Title: Felis catus EIF4A2 (RNA helicase) [M3WJN3]

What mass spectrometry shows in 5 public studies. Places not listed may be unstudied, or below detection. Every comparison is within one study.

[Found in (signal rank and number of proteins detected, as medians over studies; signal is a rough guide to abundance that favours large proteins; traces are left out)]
- skeletal muscle — rank 170 of 2100 (1 study)
- renal medulla — rank 190 of 2400 (1 study)
- renal cortex — rank 260 of 2600 (1 study)
- brain — rank 260 of 1300 (1 study)
- oocytes — rank 570 of 3200 (1 study)
- connective tissue — rank 530 of 1800 (1 study)
- blood serum — rank 520 of 1600 (1 study)